**Drosophila melanogaster Ars2, Serrate RNA effector molecule homolog**

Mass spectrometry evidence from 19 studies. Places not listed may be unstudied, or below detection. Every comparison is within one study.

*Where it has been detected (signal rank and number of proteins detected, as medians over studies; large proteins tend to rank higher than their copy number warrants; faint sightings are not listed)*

* S2R+ cells | #450 of 4200 (1 study)
* preblastoderm embryo extract | #590 of 2500 (1 study)
* whole body | #840 of 4900 (2 studies, 700 to 980)
* S2 cells (Drosophila melanogaster with Cricket paralysis virus) | #490 of 1400 (1 study)
* S2 cells | #500 of 1400 (1 study)
* embryo | #770 of 1600 (1 study)
* head | #1500 of 5300 (3 studies, 1300 to 2500)
* testis | #1900 of 5700 (1 study)
* prepupa | #2100 of 6900 (1 study)
* larva | #2100 of 5100 (2 studies, 1900 to 2400)
* midgut | #1500 of 2400 (1 study)

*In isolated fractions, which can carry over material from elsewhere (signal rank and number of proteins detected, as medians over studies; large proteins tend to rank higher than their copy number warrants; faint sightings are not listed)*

* L2-4 cells, final pellet | #200 of 3300 (1 study)
* embryo, nucleus | #280 of 3600 (1 study)
* Kc167 cells, nucleus | #830 of 3600 (1 study)
* S2 cells, lipid droplets | #910 of 4100 (1 study)

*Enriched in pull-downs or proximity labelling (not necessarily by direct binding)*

* NeutrAvidin pull-downs of biotinylated proteins from fat body of Drosophila melanogaster larvae 6 h after wing imaginal disc ablation; Golgi Mgat2-TurboID vs cytosolic V5-TurboID labeling: 4.3x (n=3)
* NeutrAvidin pull-downs of biotinylated proteins from fat body of Drosophila melanogaster larvae 6 h after wing imaginal disc ablation; ER BirA*G3-ER vs cytosolic V5-TurboID labeling: 6.1x (n=3)
* NeutrAvidin pull-downs of biotinylated proteins from fat body of Drosophila melanogaster larvae 0 h after wing imaginal disc ablation; Golgi Mgat2-TurboID vs cytosolic V5-TurboID labeling: 3.8x (n=3)
* NeutrAvidin pull-downs of biotinylated proteins from fat body of Drosophila melanogaster larvae 0 h after wing imaginal disc ablation; ER BirA*G3-ER vs cytosolic V5-TurboID labeling: 5.8x (n=3)
* anti-FLAG pull-downs from Drosophila melanogaster ovaries; H2A.Z-FlagHA pull-down vs control pull-down: quantified only in H2A.Z bait (n=3)
* oligo-dT polyA+ RNA pull-downs from Drosophila S2 cells; UV crosslinked vs non-crosslinked: 17x (n=3)